## 3,4-Dihydroxybutyric acid

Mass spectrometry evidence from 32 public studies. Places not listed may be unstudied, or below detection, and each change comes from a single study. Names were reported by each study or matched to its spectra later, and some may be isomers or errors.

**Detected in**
- blood plasma (Homo sapiens) [9 studies]
- blood serum (Homo sapiens) [6 studies]
- blood serum (Mus musculus) [3 studies]
- urine (Homo sapiens) [2 studies]
- right ventricle (Rattus norvegicus) [2 studies]
- skeletal muscle (Bos taurus) [1 study]
- blood serum (Homo sapiens with Plasmodium falciparum) [1 study]
- cerebrospinal fluid (Homo sapiens) [1 study]
- feces (Homo sapiens) [1 study]
- blood plasma (Mus musculus) [1 study]
- blood plasma (Mus musculus with Plasmodium chabaudi) [1 study]
- cecum (Mus musculus with Escherichia coli) [1 study]
- cecum (Mus musculus) [1 study]
- heart (Mus musculus) [1 study]
- cecal contents (Mus musculus) [1 study]
- colon mucosa (Mus musculus) [1 study]
- gastrocnemius muscle (Mus musculus) [1 study]
- rumen fluid (Ovis aries) [1 study]
- blood plasma (Rattus norvegicus) [1 study]
- feces (microbial community with Homo sapiens) [1 study]

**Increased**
- plasma of female NZO/HILtJ mice | Plasmodium chabaudi infection vs uninfected | 1.9-fold (n=10)
- serum of male C57BL/6 STAM-model mice at 7 weeks of age | STZ plus high-fat diet (STAM) vs control at 7 weeks of age | 1.5-fold (n=5)

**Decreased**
- luminal contents of the cecum of C57BL/6 mice | amoxicillin vs vehicle | 2.1-fold (n=6)
- luminal contents of the distal small intestine of C57BL/6 mice | amoxicillin vs vehicle | 2.9-fold (n=6)
- heart tissue of mice | SLU-PP-915 vs vehicle, both after transverse aortic constriction | 6.6-fold (n=5)
- heart tissue of mice | SLU-PP-915 vs vehicle, both after sham surgery | 24-fold (n=4)